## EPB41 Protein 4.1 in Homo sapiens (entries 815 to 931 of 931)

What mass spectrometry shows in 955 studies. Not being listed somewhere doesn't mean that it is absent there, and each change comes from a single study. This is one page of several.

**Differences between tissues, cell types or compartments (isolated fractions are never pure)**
- 30,000 g pellet vs 10,000 g pellet, in extracellular vesicles from conditioned medium of human Jurkat cells: 1.7x higher (n=3)
- 100,000 g pellet vs 10,000 g pellet, in extracellular vesicles from conditioned medium of human Jurkat cells: 1.9x higher (n=3)
- liver sinusoidal endothelial cells vs hepatocytes, in Homo sapiens: 4.5x lower (n=3)
- MoVes vs small EVs, in extracellular vesicles from human MDA-MB-231 breast cancer cells: 1.5x lower (n=3)
- monocytes vs CD8+ T cells, in Homo sapiens: 3.2x lower (n=4)
- hSYN1::dTomato+ neurons vs SOX2::EGFP+ progenitors at day 60, in Homo sapiens: 1.5x lower (n=3)
- hSYN1::dTomato+ neurons vs SOX2::EGFP+ progenitors at day 90, in Homo sapiens: 1.6x lower (n=3)
- hSYN1::dTomato+ neurons vs SOX2::EGFP+ progenitors at day 120, in Homo sapiens: 1.3x lower (n=3)
- red blood cells vs dermal interstitial fluid, in Homo sapiens: 10x higher (n=5)
- RS4;11 B-ALL cells vs EBV B lymphoblastoid cells, in Homo sapiens cell surface: 2.1x higher (n=3)
- skull vs pelvis, in Homo sapiens: 1.9x higher (n=15)
- small extracellular vesicles vs cell lysate, in human SW480 colorectal cancer cells: 4.6x higher (n=3)
- large extracellular vesicles vs cell lysate, in human SW480 colorectal cancer cells: 6.4x higher (n=3)
- small extracellular vesicles vs cell lysate, in human SW620 colorectal cancer cells: 8.2x higher (n=3)
- large extracellular vesicles vs cell lysate, in human SW620 colorectal cancer cells: 9.2x higher (n=3)
- small membrane-bound remnants vs cell lysate, in human SW620 colorectal cancer cells: 3.5x higher (n=3)
- extracellular vesicles vs whole cell lysate, in Homo sapiens trophectoderm stem cells: quantified only in EVs (n=6)
- visceral vs subcutaneous adipose tissue, in Homo sapiens: 2.8x lower (n=32)

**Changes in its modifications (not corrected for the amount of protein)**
- S104 phosphorylation (P11171): 8 days vs 0 min of differentiation, in human pluripotent stem cells differentiating into cerebral organoids: 1.6x higher (n=4)
- S14 phosphorylation (P11171): copanlisib (24 h) vs vehicle control (24 h), in human pancreatic ductal adenocarcinoma cells: 2.3x lower (n=3)
- S14 phosphorylation (P11171): 1 day vs 0 min of differentiation, in human pluripotent stem cells differentiating into cerebral organoids: 1.6x higher (n=4)
- S149 phosphorylation (P11171): activation for 6 h vs unstimulated, in human Jurkat T cells: 4.8x higher (n=3)
- S149 phosphorylation (P11171): 4 days vs 0 min of differentiation, in human pluripotent stem cells differentiating into cerebral organoids: 1.9x higher (n=4)
- S149 phosphorylation (P11171): 8 days vs 0 min of differentiation, in human pluripotent stem cells differentiating into cerebral organoids: 2.3x higher (n=4)
- S151 and/or S152 phosphorylation (P11171): activation for 15 min vs unstimulated, in human Jurkat T cells: 2.4x higher (n=3)
- S151 and/or S152 phosphorylation (P11171): activation for 6 h vs unstimulated, in human Jurkat T cells: 4x higher (n=3)
- S188 phosphorylation (P11171): cisplatin for 24 h vs untreated, V5 control cells, in human OVCAR5 ovarian cancer cells: 2.6x higher (n=4)
- S188 phosphorylation (P11171): cisplatin for 24 h vs untreated, V5-CT45 cells, in human OVCAR5 ovarian cancer cells: 2.4x higher (n=4)
- S188 phosphorylation (P11171): ZNF217 knockout vs wild type, in human RC-K8 lymphoma cell clones: 2.4x lower (n=4)
- S188 phosphorylation (P11171): okadaic acid vs untreated, in human retinal pigment epithelial cells: 1.8x lower (n=3)
- S188 phosphorylation (P11171): 4 days vs 0 min of differentiation, in human pluripotent stem cells differentiating into cerebral organoids: 1.7x higher (n=4)
- S188 phosphorylation (P11171): 8 days vs 0 min of differentiation, in human pluripotent stem cells differentiating into cerebral organoids: 1.9x higher (n=4)
- S188 and/or S191 phosphorylation (P11171): CT45 siRNA vs control siRNA, untreated, in human 59M ovarian cancer cells: 1.5x higher (n=4)
- S191 phosphorylation (P11171): 30 min anti-IgM stimulation vs unstimulated, both with DMSO solvent, in human BL-2 Burkitt lymphoma cells: 1.3x lower (n=2)
- S191 phosphorylation (P11171): 4 days vs 0 min of differentiation, in human pluripotent stem cells differentiating into cerebral organoids: 1.7x higher (n=4)
- S191 phosphorylation (P11171): 8 days vs 0 min of differentiation, in human pluripotent stem cells differentiating into cerebral organoids: 2.1x higher (n=4)
- S505 phosphorylation (P11171): 30 min anti-IgM stimulation vs unstimulated, both with DMSO solvent, in human BL-2 Burkitt lymphoma cells: 2.8x higher (n=2)
- S505 phosphorylation (P11171): vvDD-IL2 vaccinia virus infection vs mock, in human PANC-1 pancreatic carcinoma cells: 7.4x higher (n=4)
- S521 phosphorylation (P11171): 30 min anti-IgM stimulation vs unstimulated, both with DMSO solvent, in human BL-2 Burkitt lymphoma cells: 1.9x higher (n=2)
- S521 phosphorylation (P11171): vvDD-IL2 vaccinia virus infection vs mock, in human PANC-1 pancreatic carcinoma cells: 1.4x higher (n=4)
- S540 phosphorylation (P11171): 30 min anti-IgM stimulation vs unstimulated, both with DMSO solvent, in human BL-2 Burkitt lymphoma cells: 1.6x higher (n=2)
- S542 phosphorylation (P11171): orthochromatic stage vs polychromatophilic stage, in FACS-sorted erythroid cells from in vitro differentiation of human CD34+ hematopoietic stem and progenitor cells: 3.2x higher (n=4)
- S542 phosphorylation (P11171): activation for 6 h vs unstimulated, in human Jurkat T cells: 1.6x lower (n=3)
- S542 phosphorylation (P11171): 4 days vs 0 min of differentiation, in human pluripotent stem cells differentiating into cerebral organoids: 2.5x higher (n=4)
- S542 phosphorylation (P11171): 8 days vs 0 min of differentiation, in human pluripotent stem cells differentiating into cerebral organoids: 3x higher (n=4)
- S555 phosphorylation (P11171): hypoxia and glucose deprivation vs normoxia and glucose-replete, in human 5637 bladder cancer cells: quantified only in 5637 normoxia (n=3)
- S555 phosphorylation (P11171): 30 min anti-IgM stimulation vs unstimulated, both with DMSO solvent, in human BL-2 Burkitt lymphoma cells: 1.7x lower (n=2)
- S555 phosphorylation (P11171): Salmonella infection (30 min) vs uninfected, in human HCT116 cells: 2.7x lower (n=3)
- S555 phosphorylation (P11171): Salmonella infection for 2 h vs 30 min, in human HCT116 cells: 2.5x higher (n=3)
- S555 phosphorylation (P11171): IGF-1 (10 nM, 15 min) vs unstimulated, in human SH-SY5Y neuroblastoma cells, serum-starved for 4 h: 11x higher (n=6)
- S555 phosphorylation (P11171): 1Ins analog (10 nM, 15 min) vs unstimulated, in human SH-SY5Y neuroblastoma cells, serum-starved for 4 h: 10x higher (n=6)
- S555 phosphorylation (P11171): 8 days vs 0 min of differentiation, in human pluripotent stem cells differentiating into cerebral organoids: 1.4x higher (n=4)
- S555 phosphorylation (P11171): LB-100 (4 µM, 12 h) vs untreated, in human SW-480 colorectal adenocarcinoma cells: 1.8x lower (n=4)
- S560 phosphorylation (P11171): 10% serum (10 min) vs untreated, in human cardiac myocytes (HCM) in culture: 2x higher (n=4)
- S560 phosphorylation (P11171): vvDD-IL2 vaccinia virus infection vs mock, in human PANC-1 pancreatic carcinoma cells: 1.3x higher (n=4)
- S560 phosphorylation (P11171): 8 days vs 0 min of differentiation, in human pluripotent stem cells differentiating into cerebral organoids: 3.1x higher (n=4)
- S664 phosphorylation (P11171): Salmonella infection (30 min) vs uninfected, in human HCT116 cells: 2.3x higher (n=3)
- S664 phosphorylation (P11171): Salmonella infection (2 h) vs uninfected, in human HCT116 cells: 1.9x higher (n=3)
- S664 phosphorylation (P11171): 2 µM rosiglitazone vs solvent control, in differentiated human SGBS adipocytes at day 12: quantified only in rosiglitazone (n=4)
- S664 phosphorylation (P11171): 1 day vs 0 min of differentiation, in human pluripotent stem cells differentiating into cerebral organoids: 1.9x higher (n=4)
- S664 phosphorylation (P11171): 4 days vs 0 min of differentiation, in human pluripotent stem cells differentiating into cerebral organoids: 3.3x higher (n=4)
- S664 phosphorylation (P11171): 8 days vs 0 min of differentiation, in human pluripotent stem cells differentiating into cerebral organoids: 5.1x higher (n=4)
- S674 phosphorylation (P11171): lapatinib (24 h) vs DMSO, in human OE19 oesophageal adenocarcinoma cells: 2.3x higher (n=3)
- S674 phosphorylation (P11171): LB-100 (4 µM, 12 h) vs untreated, in human SW-480 colorectal adenocarcinoma cells: 1.7x higher (n=4)
- S684 phosphorylation (P11171): 30 min anti-IgM stimulation vs unstimulated, both with DMSO solvent, in human BL-2 Burkitt lymphoma cells: 2.5x higher (n=2)
- S684 phosphorylation (P11171): copanlisib (24 h) vs vehicle control (24 h), in human pancreatic ductal adenocarcinoma cells: 1.7x lower (n=3)
- S684 phosphorylation (P11171): SCF (8 min) vs untreated, in human skin-derived mast cells cultured from skin: 3.2x higher (n=3)
- S684 phosphorylation (P11171): SCF (8 min) vs untreated, in human skin-derived mast cells cultured from foreskin tissue: 3.2x higher (n=3)
- S684 phosphorylation (P11171): 1 day vs 0 min of differentiation, in human pluripotent stem cells differentiating into cerebral organoids: 1.9x higher (n=4)
- S684 phosphorylation (P11171): 8 days vs 0 min of differentiation, in human pluripotent stem cells differentiating into cerebral organoids: 5.4x higher (n=4)
- S709 phosphorylation (P11171): CT45 siRNA vs control siRNA, untreated, in human 59M ovarian cancer cells: 1.7x higher (n=4)
- S709 phosphorylation (P11171): 30 min anti-IgM stimulation vs unstimulated, both with DMSO solvent, in human BL-2 Burkitt lymphoma cells: 1.7x higher (n=2)
- S709 phosphorylation (P11171): CRP-XL (10 µg/ml, 5 min) vs resting, in washed blood platelets from healthy adult volunteers: 3.7x higher (n=5)
- S709 phosphorylation (P11171): prostaglandin E2 vs untreated, in human primary CD8+ T cells: 2x higher (n=5)
- S709 phosphorylation (P11171): Salmonella infection (30 min) vs uninfected, in human HCT116 cells: 2.4x higher (n=3)
- S709 phosphorylation (P11171): Salmonella infection (2 h) vs uninfected, in human HCT116 cells: 1.7x higher (n=3)
- S709 phosphorylation (P11171): activation for 6 h vs unstimulated, in human Jurkat T cells: 1.7x lower (n=3)
- S709 phosphorylation (P11171): 1 day vs 0 min of differentiation, in human pluripotent stem cells differentiating into cerebral organoids: 1.6x higher (n=4)
- S709 phosphorylation (P11171): 4 days vs 0 min of differentiation, in human pluripotent stem cells differentiating into cerebral organoids: 2.8x higher (n=4)
- S709 phosphorylation (P11171): 8 days vs 0 min of differentiation, in human pluripotent stem cells differentiating into cerebral organoids: 4.5x higher (n=4)
- S712 phosphorylation (P11171): CT45 siRNA vs control siRNA, untreated, in human 59M ovarian cancer cells: 1.8x higher (n=4)
- S712 phosphorylation (P11171): activation for 15 min vs unstimulated, in human Jurkat T cells: 1.5x lower (n=3)
- S712 phosphorylation (P11171): activation for 18 h vs unstimulated, in human Jurkat T cells: 1.7x lower (n=3)
- S84 phosphorylation (P11171): vvDD-IL2 vaccinia virus infection vs mock, in human PANC-1 pancreatic carcinoma cells: 1.8x higher (n=4)
- S85 phosphorylation (P11171): DYRK1A(WT)-SFB overexpression vs parental, in human RPE-1 retinal pigment epithelial cells: 2x lower (n=4)
- S85 phosphorylation (P11171): kinase-dead DYRK1A(K188R)-SFB vs wild-type DYRK1A-SFB overexpression, in human RPE-1 retinal pigment epithelial cells: 2x higher (n=4)
- S92 phosphorylation (P11171): 30 min anti-IgM stimulation vs unstimulated, both with DMSO solvent, in human BL-2 Burkitt lymphoma cells: 1.3x lower (n=2)
- S92 phosphorylation (P11171): activation for 15 min vs unstimulated, in human Jurkat T cells: 1.5x lower (n=3)
- S92 phosphorylation (P11171): activation for 6 h vs unstimulated, in human Jurkat T cells: 3.8x lower (n=3)
- S92 phosphorylation (P11171): activation for 18 h vs unstimulated, in human Jurkat T cells: 2.8x lower (n=3)
- S92 phosphorylation (P11171): MRTX1257 (24 h) vs DMSO, in human MIA PaCa-2 pancreatic cancer cells: 1.5x higher (n=4)
- S92 phosphorylation (P11171): 1 day vs 0 min of differentiation, in human pluripotent stem cells differentiating into cerebral organoids: 1.6x higher (n=4)
- S92 phosphorylation (P11171): 4 days vs 0 min of differentiation, in human pluripotent stem cells differentiating into cerebral organoids: 2.7x higher (n=4)
- S92 phosphorylation (P11171): 8 days vs 0 min of differentiation, in human pluripotent stem cells differentiating into cerebral organoids: 3.6x higher (n=4)
- S92 phosphorylation (P11171): MRTX1257 (72 h) vs DMSO, in human SW837 colorectal cancer cells: 2x lower (n=4)
- S95 phosphorylation (P11171): 30 min anti-IgM stimulation vs unstimulated, both with DMSO solvent, in human BL-2 Burkitt lymphoma cells: 1.6x higher (n=2)
- S95 phosphorylation (P11171): MRTX1257 (24 h) vs DMSO, in human MIA PaCa-2 pancreatic cancer cells: 1.3x higher (n=4)
- S95 phosphorylation (P11171): brigatinib (2.5 µM, 1 h) vs untreated, in human OVCAR-8 ovarian cancer cells: 1.7x lower (n=3)
- S95 phosphorylation (P11171): 1 day vs 0 min of differentiation, in human pluripotent stem cells differentiating into cerebral organoids: 1.3x higher (n=4)
- S95 phosphorylation (P11171): 4 days vs 0 min of differentiation, in human pluripotent stem cells differentiating into cerebral organoids: 1.8x higher (n=4)
- S95 phosphorylation (P11171): 8 days vs 0 min of differentiation, in human pluripotent stem cells differentiating into cerebral organoids: 1.8x higher (n=4)
- T559 phosphorylation (P11171): 4 days vs 0 min of differentiation, in human pluripotent stem cells differentiating into cerebral organoids: 2.4x higher (n=4)
- T559 phosphorylation (P11171): 8 days vs 0 min of differentiation, in human pluripotent stem cells differentiating into cerebral organoids: 3x higher (n=4)
- T565 phosphorylation (P11171): 30 min anti-IgM stimulation vs unstimulated, both with DMSO solvent, in human BL-2 Burkitt lymphoma cells: 1.8x lower (n=2)
- T60 phosphorylation (P11171): 30 min anti-IgM stimulation vs unstimulated, both with DMSO solvent, in human BL-2 Burkitt lymphoma cells: 1.7x lower (n=2)
- T60 phosphorylation (P11171): copanlisib plus subasumstat (24 h) vs vehicle control (24 h), in human pancreatic ductal adenocarcinoma cells: 1.6x lower (n=3)
- T60 phosphorylation (P11171): 1 day vs 0 min of differentiation, in human pluripotent stem cells differentiating into cerebral organoids: 1.4x higher (n=4)
- T60 phosphorylation (P11171): 4 days vs 0 min of differentiation, in human pluripotent stem cells differentiating into cerebral organoids: 1.4x higher (n=4)
- T60 phosphorylation (P11171): 8 days vs 0 min of differentiation, in human pluripotent stem cells differentiating into cerebral organoids: 2.2x higher (n=4)
- T710 phosphorylation (P11171): 2 µM rosiglitazone vs solvent control, in differentiated human SGBS adipocytes at day 12: 20x higher (n=4)
- T710 phosphorylation (P11171): 8 days vs 0 min of differentiation, in human pluripotent stem cells differentiating into cerebral organoids: 3.9x higher (n=4)
- T736 phosphorylation (P11171): 10% serum (10 min) vs untreated, in human BT-474 cells: 3.3x lower (n=4)
- T736 phosphorylation (P11171): 10% serum (10 min) vs untreated, in human ML-1 cells: 1.7x higher (n=4)
- Y660 phosphorylation (P11171): 10% serum (10 min) vs untreated, in human BT-474 cells: 1.7x lower (n=4)
- Y660 phosphorylation (P11171): 10% serum (10 min) vs untreated, in human DLD-1 cells: 2.3x lower (n=4)
- Y660 phosphorylation (P11171): imatinib-resistant ImR vs parental K562, both drug-free, in human K562 chronic myeloid leukemia cells and their imatinib-resistant derivative ImR: 4.2x lower (n=4)
- Y660 phosphorylation (P11171): copanlisib plus subasumstat (24 h) vs vehicle control (24 h), in human pancreatic ductal adenocarcinoma cells: 1.9x lower (n=3)